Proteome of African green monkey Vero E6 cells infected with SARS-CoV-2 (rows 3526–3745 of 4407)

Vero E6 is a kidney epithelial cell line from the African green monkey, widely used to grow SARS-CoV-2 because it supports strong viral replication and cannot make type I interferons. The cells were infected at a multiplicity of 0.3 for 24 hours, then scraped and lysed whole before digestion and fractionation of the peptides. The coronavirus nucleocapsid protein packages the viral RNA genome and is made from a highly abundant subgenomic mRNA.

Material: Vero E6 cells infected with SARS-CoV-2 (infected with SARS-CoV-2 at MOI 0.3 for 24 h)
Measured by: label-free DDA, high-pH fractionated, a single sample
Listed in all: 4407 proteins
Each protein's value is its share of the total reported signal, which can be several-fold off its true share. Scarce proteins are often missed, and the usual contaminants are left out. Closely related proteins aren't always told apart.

| rank | gene name | name | amount (ppm) |
| --- | --- | --- | --- |
| 3526 | PARL | Rhomboid domain-containing protein | 5.8 |
| 3527 | MGAT2 | Mannosyl (alpha-1,6-)-glycoprotein beta-1,2-N-acetylglucosaminyltransferase | 5.8 |
| 3528 | TBC1D13 | TBC1 domain family member 13 | 5.8 |
| 3529 | PHF3 | PHD finger protein 3 | 5.8 |
| 3530 | THNSL1 | Threonine synthase like 1 | 5.8 |
| 3531 | STX10 | Syntaxin 10 | 5.8 |
| 3532 | A0A0D9RIS5 | Glutathione peroxidase 4 | 5.8 |
| 3533 | SLC25A21 | Solute carrier family 25 member 21 | 5.8 |
| 3534 | CRELD1 | Cysteine rich with EGF like domains 1 | 5.8 |
| 3535 | RALGAPB | Ral GTPase activating protein non-catalytic beta subunit | 5.8 |
| 3536 | LTBP3 | Latent transforming growth factor beta binding protein 3 | 5.8 |
| 3537 | STXBP1 | Syntaxin binding protein 1 | 5.8 |
| 3538 | UPF2 | UPF2 regulator of nonsense mediated mRNA decay | 5.8 |
| 3539 | ACP6 | Acid phosphatase 6, lysophosphatidic | 5.8 |
| 3540 | TMEM245 | Transmembrane protein 245 | 5.8 |
| 3541 | AGFG2 | ArfGAP with FG repeats 2 | 5.8 |
| 3542 | CNOT3 | CCR4-NOT transcription complex subunit 3 | 5.8 |
| 3543 | MAN1A2 | alpha-1,2-Mannosidase | 5.8 |
| 3544 | BRD2 | Bromodomain containing 2 | 5.7 |
| 3545 | GSK3A | Glycogen synthase kinase 3 alpha | 5.7 |
| 3546 | A0A0D9SAI1 | Prefoldin subunit 3 | 5.7 |
| 3547 | BAG5 | BCL2 associated athanogene 5 | 5.7 |
| 3548 | ARHGEF5 | Rho guanine nucleotide exchange factor 5 | 5.7 |
| 3549 | SYNRG | Synergin gamma | 5.7 |
| 3550 | CDK13 | Cyclin dependent kinase 13 | 5.7 |
| 3551 | ERCC5 | ERCC excision repair 5, endonuclease | 5.7 |
| 3552 | UTP23 | UTP23 small subunit processome component | 5.7 |
| 3553 | NXN | Nucleoredoxin | 5.7 |
| 3554 | MOCS2 | Molybdopterin synthase catalytic subunit | 5.7 |
| 3555 | A0A0D9RSE3 | Ribosome biogenesis protein NSA2 homolog | 5.7 |
| 3556 | ZMYND8 | Zinc finger MYND-type containing 8 | 5.7 |
| 3557 | ZC3H7A | Zinc finger CCCH-type containing 7A | 5.7 |
| 3558 | GLMN | Glomulin, FKBP associated protein | 5.7 |
| 3559 | ANAPC5 | Anaphase promoting complex subunit 5 | 5.7 |
| 3560 | ARRB1 | Arrestin beta 1 | 5.6 |
| 3561 | ARSB | Arylsulfatase B | 5.6 |
| 3562 | NHS | NHS actin remodeling regulator | 5.6 |
| 3563 | A0A0D9R871 | CobW C-terminal domain-containing protein | 5.6 |
| 3564 | NSUN4 | NOP2/Sun RNA methyltransferase 4 | 5.6 |
| 3565 | ARVCF | ARVCF delta catenin family member | 5.6 |
| 3566 | DDX58 | DExD/H-box helicase 58 | 5.6 |
| 3567 | C5orf51 | Chromosome 5 open reading frame 51 | 5.6 |
| 3568 | POLR1E | RNA polymerase I subunit E | 5.6 |
| 3569 | SPIN1 | Spindlin 1 | 5.6 |
| 3570 | ARHGEF10L | Rho guanine nucleotide exchange factor 10 like | 5.6 |
| 3571 | NOA1 | Nitric oxide associated 1 | 5.6 |
| 3572 | AGO2 | Protein argonaute-2 | 5.6 |
| 3573 | DNMBP | Dynamin binding protein | 5.6 |
| 3574 | SLC30A9 | Solute carrier family 30 member 9 | 5.5 |
| 3575 | TTC27 | Tetratricopeptide repeat domain 27 | 5.5 |
| 3576 | C16orf91 | Chromosome 16 open reading frame 91 | 5.5 |
| 3577 | A0A0D9S956 | PINc domain-containing protein | 5.5 |
| 3578 | MICU2 | Mitochondrial calcium uptake 2 | 5.5 |
| 3579 | ELF1 | E74 like ETS transcription factor 1 | 5.5 |
| 3580 | FAM83H | Family with sequence similarity 83 member H | 5.5 |
| 3581 | GTF3C3 | General transcription factor IIIC subunit 3 | 5.5 |
| 3582 | A0A0D9SC11 | TATA-box binding protein associated factor 9 | 5.5 |
| 3583 | UBQLN2 | Ubiquilin 2 | 5.5 |
| 3584 | A0A0D9RJK8 | Cytochrome c oxidase subunit 7A2-like, mitochondrial | 5.5 |
| 3585 | NMD3 | 60S ribosomal export protein NMD3 | 5.5 |
| 3586 | DDX47 | DEAD-box helicase 47 | 5.5 |
| 3587 | ADK | Adenosine kinase | 5.5 |
| 3588 | TTC9C | Tetratricopeptide repeat domain 9C | 5.5 |
| 3589 | WDR75 | WD repeat domain 75 | 5.5 |
| 3590 | CDYL | Chromodomain Y like | 5.4 |
| 3591 | ZNF24 | Zinc finger protein 24 | 5.4 |
| 3592 | DUS3L | tRNA-dihydrouridine(47) synthase | 5.4 |
| 3593 | CDC34 | Cell division cycle 34 | 5.4 |
| 3594 | KIAA1191 | Putative monooxygenase p33MONOX | 5.4 |
| 3595 | NT5C2 | 5-nucleotidase, cytosolic II | 5.4 |
| 3596 | HEATR6 | HEAT repeat containing 6 | 5.4 |
| 3597 | POP1 | POP1 homolog, ribonuclease P/MRP subunit | 5.4 |
| 3598 | COG7 | Component of oligomeric golgi complex 7 | 5.4 |
| 3599 | VTI1A | Vesicle transport through interaction with t-SNAREs 1A | 5.4 |
| 3600 | CMIP | C-Maf inducing protein | 5.4 |
| 3601 | RAD23A | RAD23 homolog A, nucleotide excision repair protein | 5.4 |
| 3602 | DYNLL1 | Dynein light chain | 5.4 |
| 3603 | TXN2 | Thioredoxin 2 | 5.3 |
| 3604 | A0A0D9R934 | Complement factor B | 5.3 |
| 3605 | VPS51 | VPS51 subunit of GARP complex | 5.3 |
| 3606 | MVK | Mevalonate kinase | 5.3 |
| 3607 | SMG9 | SMG9 nonsense mediated mRNA decay factor | 5.3 |
| 3608 | CADM2 | Cell adhesion molecule 2 | 5.3 |
| 3609 | PPIL4 | Peptidyl-prolyl cis-trans isomerase | 5.3 |
| 3610 | STON2 | Stonin-2 | 5.3 |
| 3611 | WDFY1 | WD repeat and FYVE domain containing 1 | 5.3 |
| 3612 | SZRD1 | SUZ domain-containing protein | 5.3 |
| 3613 | POGLUT1 | Protein O-glucosyltransferase 1 | 5.3 |
| 3614 | TDRD7 | Tudor domain containing 7 | 5.3 |
| 3615 | MON2 | MON2 homolog, regulator of endosome-to-Golgi trafficking | 5.3 |
| 3616 | TIMM21 | Translocase of inner mitochondrial membrane 21 | 5.3 |
| 3617 | A0A0D9SBL1 | WD_REPEATS_REGION domain-containing protein | 5.3 |
| 3618 | CBS | Cystathionine beta-synthase | 5.3 |
| 3619 | APPL2 | Adaptor protein, phosphotyrosine interacting with PH domain and leucine zipper 2 | 5.3 |
| 3620 | IQGAP3 | IQ motif containing GTPase activating protein 3 | 5.2 |
| 3621 | BLOC1S3 | Biogenesis of lysosome-related organelles complex 1 subunit 3 | 5.2 |
| 3622 | BUD23 | BUD23 rRNA methyltransferase and ribosome maturation factor | 5.2 |
| 3623 | MED12 | Mediator complex subunit 12 | 5.2 |
| 3624 | LRATD2 | LRAT domain containing 2 | 5.2 |
| 3625 | NEU1 | Neuraminidase 1 | 5.2 |
| 3626 | PLXDC2 | Plexin domain containing 2 | 5.2 |
| 3627 | ACSL5 | Acyl-CoA synthetase long chain family member 5 | 5.2 |
| 3628 | EIF1AD | Eukaryotic translation initiation factor 1A domain containing | 5.2 |
| 3629 | LTV1 | LTV1 ribosome biogenesis factor | 5.2 |
| 3630 | TRIP13 | Thyroid hormone receptor interactor 13 | 5.2 |
| 3631 | TTC28 | Tetratricopeptide repeat domain 28 | 5.2 |
| 3632 | ACE | Angiotensin-converting enzyme | 5.2 |
| 3633 | TM9SF2 | Transmembrane 9 superfamily member | 5.2 |
| 3634 | ABCF3 | ATP binding cassette subfamily F member 3 | 5.1 |
| 3635 | UBAC2 | UBA domain containing 2 | 5.1 |
| 3636 | INTS3 | Integrator complex subunit 3 | 5.1 |
| 3637 | AASS | Aminoadipate-semialdehyde synthase | 5.1 |
| 3638 | ENDOD1 | Endonuclease domain containing 1 | 5.1 |
| 3639 | PIP4K2B | Phosphatidylinositol-5-phosphate 4-kinase type 2 beta | 5.1 |
| 3640 | PSEN1 | Presenilin 1 | 5.1 |
| 3641 | ARIH1 | RBR-type E3 ubiquitin transferase | 5.1 |
| 3642 | A0A0D9QX46 | Carboxylic ester hydrolase | 5.1 |
| 3643 | WDR70 | WD repeat domain 70 | 5.1 |
| 3644 | AP1G2 | AP-1 complex subunit gamma | 5.1 |
| 3645 | COMMD10 | COMM domain containing 10 | 5.1 |
| 3646 | HYAL1 | Hyaluronidase | 5.1 |
| 3647 | ATG4B | Cysteine protease | 5.1 |
| 3648 | ZNF512B | Zinc finger protein 512B | 5.1 |
| 3649 | FCSK | Fucose kinase | 5.1 |
| 3650 | CCDC43 | Coiled-coil domain containing 43 | 5 |
| 3651 | QSOX2 | Sulfhydryl oxidase | 5 |
| 3652 | GLE1 | GLE1 RNA export mediator | 5 |
| 3653 | ZMYM3 | Zinc finger MYM-type containing 3 | 5 |
| 3654 | CCDC12 | Coiled-coil domain containing 12 | 5 |
| 3655 | BUB1B | BUB1 N-terminal domain-containing protein | 5 |
| 3656 | DHRS7B | Dehydrogenase/reductase 7B | 5 |
| 3657 | NOP53 | Ribosome biogenesis protein NOP53 | 5 |
| 3658 | THADA | tRNA (32-2'-O)-methyltransferase regulator THADA | 5 |
| 3659 | A0A0D9R1D5 | CDP-diacylglycerol--inositol 3-phosphatidyltransferase | 5 |
| 3660 | ZPR1 | ZPR1 zinc finger | 5 |
| 3661 | PRR36 | Proline rich 36 | 5 |
| 3662 | A0A0D9RM30 | ATP binding cassette subfamily D member 1 | 5 |
| 3663 | RIN1 | Ras and Rab interactor 1 | 5 |
| 3664 | RPS19BP1 | Ribosomal protein S19 binding protein 1 | 5 |
| 3665 | CNOT2 | CCR4-NOT transcription complex subunit 2 | 5 |
| 3666 | LRRC8E | Leucine rich repeat containing 8 VRAC subunit E | 5 |
| 3667 | PLEKHH2 | Pleckstrin homology, MyTH4 and FERM domain containing H2 | 5 |
| 3668 | BTAF1 | B-TFIID TATA-box binding protein associated factor 1 | 5 |
| 3669 | KIN | Kin17 DNA and RNA binding protein | 4.9 |
| 3670 | DHX8 | DEAH-box helicase 8 | 4.9 |
| 3671 | A0A0D9S0D9 | Taxilin gamma | 4.9 |
| 3672 | WAC | WW domain containing adaptor with coiled-coil | 4.9 |
| 3673 | ZNF830 | Zinc finger protein 830 | 4.9 |
| 3674 | SRGAP2 | SLIT-ROBO Rho GTPase-activating protein 2 | 4.9 |
| 3675 | PEX6 | Peroxisomal biogenesis factor 6 | 4.9 |
| 3676 | MYO5A | Myosin VA | 4.9 |
| 3677 | MAPK7 | Mitogen-activated protein kinase | 4.9 |
| 3678 | ARMC4 | Armadillo repeat containing 4 | 4.9 |
| 3679 | CASP6 | Caspase 6 | 4.9 |
| 3680 | RECQL4 | RecQ like helicase 4 | 4.9 |
| 3681 | NDUFA11 | NADH dehydrogenase [ubiquinone] 1 alpha subcomplex subunit 11 | 4.9 |
| 3682 | CPSF4 | Cleavage and polyadenylation specific factor 4 | 4.9 |
| 3683 | NVL | Nuclear VCP like | 4.9 |
| 3684 | ZMYM2 | Zinc finger MYM-type containing 2 | 4.9 |
| 3685 | MBD3 | Methyl-CpG binding domain protein 3 | 4.9 |
| 3686 | ARGLU1 | Arginine and glutamate rich 1 | 4.8 |
| 3687 | UNK | Unk zinc finger | 4.8 |
| 3688 | CASP8 | Caspase 8 | 4.8 |
| 3689 | VIPAS39 | VPS33B interacting protein, apical-basolateral polarity regulator, spe-39 homolog | 4.8 |
| 3690 | HELZ | Helicase with zinc finger | 4.8 |
| 3691 | NME7 | Nucleoside diphosphate kinase 7 | 4.8 |
| 3692 | DCUN1D1 | DCN1-like protein | 4.8 |
| 3693 | C20orf27 | Chromosome 20 open reading frame 27 | 4.8 |
| 3694 | FAM120C | Family with sequence similarity 120C | 4.8 |
| 3695 | TMEM9 | Transmembrane protein 9 | 4.8 |
| 3696 | DYNC2LI1 | Dynein cytoplasmic 2 light intermediate chain 1 | 4.8 |
| 3697 | MLKL | Mixed lineage kinase domain like pseudokinase | 4.8 |
| 3698 | ZDHHC20 | Palmitoyltransferase | 4.8 |
| 3699 | RPP25L | Ribonuclease P/MRP subunit p25 like | 4.8 |
| 3700 | NUDT1 | Nudix hydrolase 1 | 4.8 |
| 3701 | UBE2S | Ubiquitin conjugating enzyme E2 S | 4.8 |
| 3702 | WIPI2 | WD repeat domain, phosphoinositide interacting 2 | 4.8 |
| 3703 | TP53RK | TP53 regulating kinase | 4.8 |
| 3704 | PHKB | Phosphorylase b kinase regulatory subunit | 4.8 |
| 3705 | SYTL4 | Synaptotagmin like 4 | 4.8 |
| 3706 | MTMR6 | Myotubularin related protein 6 | 4.8 |
| 3707 | KDSR | 3-ketodihydrosphingosine reductase | 4.8 |
| 3708 | A0A0D9R3P9 | Protein kinase domain-containing protein | 4.7 |
| 3709 | REPIN1 | Replication initiator 1 | 4.7 |
| 3710 | BRAT1 | BRCA1 associated ATM activator 1 | 4.7 |
| 3711 | COG8 | Conserved oligomeric Golgi complex subunit 8 | 4.7 |
| 3712 | LRSAM1 | Leucine rich repeat and sterile alpha motif containing 1 | 4.7 |
| 3713 | DOCK9 | Dedicator of cytokinesis 9 | 4.7 |
| 3714 | MMP1 | Matrix metallopeptidase 1 | 4.7 |
| 3715 | A0A0D9S142 | Protein kinase domain-containing protein | 4.7 |
| 3716 | CNOT7 | CCR4-NOT transcription complex subunit 7 | 4.7 |
| 3717 | SERPINE2 | Serpin family E member 2 | 4.7 |
| 3718 | ALDH3B2 | Aldehyde dehydrogenase | 4.7 |
| 3719 | SURF1 | SURF1-like protein | 4.7 |
| 3720 | RGL2 | Ral guanine nucleotide dissociation stimulator like 2 | 4.7 |
| 3721 | COG3 | Component of oligomeric golgi complex 3 | 4.7 |
| 3722 | ARHGAP5 | Rho GTPase activating protein 5 | 4.6 |
| 3723 | ADI1 | 1,2-dihydroxy-3-keto-5-methylthiopentene dioxygenase | 4.6 |
| 3724 | EHMT2 | Euchromatic histone lysine methyltransferase 2 | 4.6 |
| 3725 | VPS39 | VPS39 subunit of HOPS complex | 4.6 |
| 3726 | RNF123 | Ring finger protein 123 | 4.6 |
| 3727 | HAUS3 | HAUS augmin like complex subunit 3 | 4.6 |
| 3728 | RBCK1 | RANBP2-type and C3HC4-type zinc finger containing 1 | 4.6 |
| 3729 | RNF31 | Ring finger protein 31 | 4.6 |
| 3730 | MAP2K4 | Mitogen-activated protein kinase kinase 4 | 4.6 |
| 3731 | YIPF6 | Protein YIPF | 4.6 |
| 3732 | VPS26C | VPS26 endosomal protein sorting factor C | 4.6 |
| 3733 | TLK2 | Tousled like kinase 2 | 4.6 |
| 3734 | CROT | Carnitine O-octanoyltransferase | 4.6 |
| 3735 | SUGP1 | SURP and G-patch domain containing 1 | 4.6 |
| 3736 | POLR2M | RNA polymerase II subunit M | 4.6 |
| 3737 | GCAT | Glycine C-acetyltransferase | 4.6 |
| 3738 | C12orf43 | Chromosome 12 open reading frame 43 | 4.6 |
| 3739 | ABCC1 | ATP binding cassette subfamily C member 1 | 4.6 |
| 3740 | ARHGEF10 | Rho guanine nucleotide exchange factor 10 | 4.5 |
| 3741 | TRIM4 | Tripartite motif containing 4 | 4.5 |
| 3742 | RSL24D1 | Ribosomal L24 domain containing 1 | 4.5 |
| 3743 | BOD1L1 | Biorientation of chromosomes in cell division 1 like 1 | 4.5 |
| 3744 | VPS45 | Vacuolar protein sorting 45 homolog | 4.5 |
| 3745 | RAB2B | RAB2B, member RAS oncogene family | 4.5 |